**Os05g0182000 Os05g0182000 protein in Oryza sativa**

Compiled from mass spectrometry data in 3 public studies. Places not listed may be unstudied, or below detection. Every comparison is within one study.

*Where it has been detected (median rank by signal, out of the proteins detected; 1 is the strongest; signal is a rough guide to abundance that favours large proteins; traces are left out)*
- cultured cells	rank 1100 of 1900 (1 study)
- seedling	rank 2500 of 4200 (1 study)
- shoot	rank 2600 of 4300 (1 study)
- shoot (Oryza sativa with Rhizoctonia solani)	rank 2700 of 4300 (1 study)